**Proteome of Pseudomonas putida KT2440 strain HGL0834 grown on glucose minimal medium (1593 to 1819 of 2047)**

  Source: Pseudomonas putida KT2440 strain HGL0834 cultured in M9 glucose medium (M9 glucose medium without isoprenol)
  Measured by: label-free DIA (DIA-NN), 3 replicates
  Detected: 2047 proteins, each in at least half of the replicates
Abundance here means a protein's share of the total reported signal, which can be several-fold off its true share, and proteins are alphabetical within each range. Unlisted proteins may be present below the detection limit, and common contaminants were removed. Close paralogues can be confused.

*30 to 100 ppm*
  Ureidoglycolate lyase (allA)
  Broad specificity amino-acid racemase (alr)
  tRNA 5-carboxymethoxyuridine methyltransferase (cmoM)
  C4-dicarboxylate transport protein (dctA)
  Cell division protein (dedD)
  D-lactate dehydrogenase (cytochrome) (dld2)
  Dipeptide ABC transporter-putative membrane subunit (dppB)
  ABC-type dipeptide transporter (dppF)
  Iron-sulfur cluster insertion protein ErpA (erpA)
  Dihydrofolate reductase (folA)
  DNA-binding transcriptional repressor-GlpR-glycerol-3-phosphate (glpR)
  Serine hydroxymethyltransferase 1 (glyA1)
  4-hydroxyphenylpyruvate dioxygenase (hpd)
  ATP-dependent helicase HrpB (hrpB)
  Heat shock protein 15 (hslR)
  N-formylglutamate deformylase (hutG)
  Isoquinoline 1-oxidoreductase subunit alpha (iorA-II)
  2-C-methyl-D-erythritol 2,4-cyclodiphosphate synthase (ispF)
  Magnesium transporter MgtE (mgtE)
  Intermembrane phospholipid transport system permease protein MlaE (mlaE)
  Membrane-bound lytic murein transglycosylase B (mltB)
  K(+)/H(+) antiporter NhaP2 (nhaP2)
  Transcriptional repressor NrdR (nrdR)
  Ribonucleoside hydrolase (Nuh)
  Protein-L-isoaspartate O-methyltransferase (pcm)
  ADP/GDP-polyphosphate phosphotransferase (ppkB)
  Transcriptional regulator, TetR family (PP_0242)
  Serine/threonine protein kinase (PP_0347)
  Uncharacterized protein (PP_0509)
  Uncharacterized protein (PP_0521)
  Hypoxanthine-guanine phosphoribosyltransferase (PP_0747)
  Metallo-beta-lactamase family protein (PP_0772)
  Outer membrane protein, OmpA family (PP_1087)
  Lipoprotein (PP_1204)
  Flavin reductase like domain-containing protein (PP_1398)
  Gamma carbonic anhydrase family protein (PP_1454)
  RND membrane fusion protein (PP_1516)
  Transcriptional regulator, Cro/CI family (PP_1549)
  NADPH-dependent FMN reductase ArsH (PP_1927)
  Arsenate reductase (PP_1928)
  Enzyme (PP_2002)
  Lipoprotein (PP_2003)
  p-47-related protein (PP_2007)
  Peptidoglycan-binding protein CsiV (PP_2147)
  3-oxoacyl-(Acyl-carrier-protein) reductase (PP_2175)
  histidine kinase (PP_2354)
  DOPA decarboxylase (PP_2552)
  L-serine ammonia-lyase (PP_2930)
  Glycosyl transferase, group 2 family protein (PP_3140)
  Transcriptional regulator, LysR family (PP_3227)
  Uncharacterized protein (PP_4115)
  Transcriptional regulator, GntR family (PP_4197)
  ParA family protein (PP_4334)
  Transcriptional regulator, AraC family (PP_4482)
  Sel1 repeat family protein (PP_4785)
  DnaK protein (PP_4849)
  Lipoprotein (PP_4961)
  Solute-binding protein family 3/N-terminal domain-containing protein (PP_5157)
  DUF2059 domain-containing protein (PP_5160)
  Epimerase/dehydratase-related protein (PP_5305)
  Peptide chain release factor 1 (prfA)
  Propionyl-CoA synthetase (prpE)
  Gamma-glutamylputrescine oxidase (puuB)
  D-ribose pyranase (rbsD)
  DNA-binding transcriptional repressor (rbsR)
  Recombination protein RecR (recR)
  Exodeoxyribonuclease I (sbcB)
  tRNA sulfurtransferase (thiI)
  Tol-Pal system protein TolR (tolR)
  Toluene-tolerance protein (ttg2E)
  tRNA D-aminoacylase (ycfH)
  Predicted polyamine ABC transporter, ATP-binding protein (ydcT)
  Methylglyoxal reductase (yeaE)
  Transporter (yfbS)

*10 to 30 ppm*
  Acetoacetyl-coenzyme A synthetase (aacs)
  aapP
  1,6-anhydro-N-acetylmuramyl-L-alanine amidase AmpD (ampD)
  1,6-dihydroxycyclohexa-2,4-diene-1-carboxylate dehydrogenase (benD)
  Malonyl-[acyl-carrier protein] O-methyltransferase (bioC)
  Ubiquinol oxidase subunit I, cyanide insensitive (cioA)
  Carboxy-S-adenosyl-L-methionine synthase (cmoA)
  tRNA U34 carboxymethyltransferase (cmoB)
  Precorrin-3B C17-methyltransferase (cobJ)
  Nicotinate-nucleotide--dimethylbenzimidazole phosphoribosyltransferase (cobT)
  Methyl-accepting chemotaxis protein CtpH (ctpH)
  HTH-type transcriptional regulatory protein TyrR (dctD-I)
  DNA polymerase III subunit epsilon (dnaQ)
  Delta(1)-pyrroline-2-carboxylate/Delta(1)-piperideine-2-carboxylate reductase (dpkA)
  Thiol:disulfide interchange protein (dsbG)
  dsrE
  histidine kinase (envZ)
  Carboxylesterase (estC)
  5-formyltetrahydrofolate cyclo-ligase (fau)
  fis
  Flagellar hook-associated protein 1 (flgK)
  Flagellar biosynthesis protein FlhF (flhF)
  Transcription elongation factor GreB (greB)
  Protein GstA (gstA)
  Glutamyl-tRNA reductase (hemA)
  Flavohemoprotein (hmp)
  DNA polymerase III subunit delta (holA)
  Protease HtpX (htpX)
  Lipoprotein releasing system, permease protein (lolE)
  Leucine-responsive regulatory protein (lrp)
  Maltose acetyltransferase (maa)
  K(+)/H(+) antiporter subunit A/B (mrpAB)
  Multicomponent potassium-proton antiporter, subunit E (mrpE)
  DNA-binding transcriptional dual regulator (NO) (norR)
  Tyrosine-specific outer membrane porin D (opdT-I)
  DNA-binding transcriptional repressor PaaX(Phenylacetyl-CoA) (paaX)
  Oxepin-CoA hydrolase/3-oxo-5,6-dehydrosuberyl-CoA semialdehyde dehydrogenase (paaZ)
  4-carboxymuconolactone decarboxylase (pcaC)
  pcaF
  Protein PilJ (pilJ)
  Phosphate transporter (pitB)
  Beta-lactamase domain protein, putative hydrolase (PP_0052)
  Uncharacterized protein (PP_0182)
  Amino acid ABC transporter, permease protein (PP_0281)
  Heptose kinase WapQ (PP_0346)
  Phosphoglycolate phosphatase (PP_0416)
  Sporulation domain-containing protein (PP_0439)
  N-carbamoyl-beta-alanine amidohydrolase/allantoine amidohydrolase 1 (PP_0614)
  Membrane protein (PP_0707)
  UPF0225 protein PP_1119 (PP_1119)
  Uncharacterized protein (PP_1135)
  Acyl-CoA thioesterase (PP_1218)
  LysR family transcriptional regulator (PP_1262)
  Transcriptional regulator, AraC family (PP_1313)
  CBS domain protein (PP_1459)
  Chemotaxis protein CheA (PP_1492)
  AMP nucleosidase (PP_1631)
  Quorum-sensing-regulated virulence factor (PP_1633)
  DUF306 domain-containing protein (PP_1647)
  Uncharacterized protein (PP_1648)
  ABC transporter (PP_1737)
  UPF0270 protein PP_1747 (PP_1747)
  DSBA-like thioredoxin domain-containing protein (PP_1759)
  Transposase (PP_1865)
  HTH tetR-type domain-containing protein (PP_1941)
  DUF2797 domain-containing protein (PP_2016)
  ATPase (PP_2032)
  DUF1329 domain-containing protein (PP_2043)
  Uncharacterized protein (PP_2277)
  MarR family transcriptional regulator (PP_2296)
  Cobalamin ABC transporter, periplasmic (PP_2418)
  Transcriptional regulator, TetR family (PP_2475)
  ThiJ/PfpI family protein (PP_2491)
  Oxidoreductase, short-chain dehydrogenase/reductase family (PP_2507)
  Glutathione-dependent peroxiredoxin (PP_2700)
  XRE family transcriptional regulator (PP_2884)
  Translocation and assembly module TamB C-terminal domain-containing protein (PP_2893)
  Transcriptional regulator (Cro/CI family) (PP_3125)
  YheO domain-containing protein (PP_3192)
  Transcriptional regulator, AsnC family (PP_3362)
  histidine kinase (PP_3364)
  DNA alkylation repair protein (PP_3610)
  TonB-dependent receptor (PP_3612)
  Chemotaxis protein CheY (PP_3757)
  histidine kinase (PP_3758)
  Response regulator (PP_3762)
  DUF1883 domain-containing protein (PP_3825)
  Aminoglycoside phosphotransferase domain-containing protein (PP_3925)
  ATP-binding protein (PP_4114)
  Peptide ABC transporter, periplamic peptide-binding protein (PP_4146)
  Pirin family protein (PP_4177)
  KANL3/Tex30 alpha/beta hydrolase-like domain-containing protein (PP_4249)
  Transcriptional regulator, AsnC family (PP_4308)
  D-amino acid dehydrogenase 2 small subunit (PP_4311)
  Transcriptional regulator, GntR family (PP_4345)
  Sensor histidine kinase/response regulator (PP_4363)
  Uncharacterized HTH-type transcriptional regulator y4tD (PP_4424)
  Amino acid ABC transporter, periplasmic amino acid-binding protein (PP_4428)
  DNA-binding response regulator (PP_4503)
  histidine kinase (PP_4505)
  DUF3732 domain-containing protein (PP_4535)
  Hydrolase, alpha/beta fold family (PP_4540)
  N-acetyltransferase (PP_4543)
  Transcriptional regulator, LysR family (PP_4579)
  Transcriptional regulator, LysR family (PP_4601)
  Transcriptional regulator, AraC family (PP_4602)
  Amino acid ABC transporter, periplasmic amino acid-binding protein (PP_4748)
  Histone deacetylase family protein (PP_4764)
  Acyl-CoA dehydrogenase (PP_4780)
  DUF1820 family protein (PP_4786)
  DUF2867 domain-containing protein (PP_4887)
  Esterase (PP_4916)
  Membrane-bound lytic murein transglycosylase A (PP_4971)
  Chemotaxis protein CheA (PP_4988)
  Uncharacterized 21.2 kDa protein in hutC 3'region (PP_5034)
  Pyridoxal phosphate homeostasis protein (PP_5094)
  Alcohol dehydrogenase, zinc-containing (PP_5210)
  Major facilitator family transporter (PP_5330)
  LysR family transcriptional regulator (PP_5337)
  Metal-binding protein (PP_5377)
  PqqA peptide cyclase (pqqE)
  Replication restart protein PriA (priA)
  Phosphate import ATP-binding protein PstB 2 (pstB2)
  2-oxo-4-hydroxy-4-carboxy-5-ureidoimidazoline decarboxylase (pucL)
  NADPH-dependent 7-cyano-7-deazaguanine reductase (queF)
  RecBCD enzyme subunit RecB (recB)
  RecBCD enzyme subunit RecC (recC)
  RecBCD enzyme subunit RecD (recD)
  ATP-dependent DNA helicase Rep (rep)
  Riboflavin synthase (ribC)
  23S rRNA (uracil(1939)-C(5))-methyltransferase RlmD (rlmD)
  Ribosomal RNA large subunit methyltransferase F (rlmF)
  Ribosomal RNA large subunit methyltransferase G (rlmG)
  Ribosomal RNA large subunit methyltransferase H (rlmH)
  Large ribosomal subunit protein bL34 (rpmH)
  RNA pyrophosphohydrolase (rppH)
  Chromosome partition protein Smc (smc)
  Mg-dependent cytoplasmic DNase / RNase (tatD)
  Colicin S4 and filamentous phage transport system (tolA)
  Thiopurine S-methyltransferase (tpm)
  tRNA (cytidine(34)-2'-O)-methyltransferase (trmL)
  N-(5'-phosphoribosyl)anthranilate isomerase (trpF)
  DNA-binding response regulator UhpA (uhpA)
  UvrABC system protein C (uvrC)
  Lipopolysaccharide glucosyltransferase I (waaG)
  Polysaccharide biosynthesis protein (wbpM)
  2-carboxybenzaldehyde reductase (yajO)
  Protein nucleotidyltransferase YdiU (ydiU)
  Transporter (yegH)
  Purine nucleoside phosphorylase (yfiH)
  Na+/Pi-cotransporter (yjbB)
  Purine nucleotidase (yrfG)
  Glucose-6-phosphate 1-dehydrogenase (zwfB)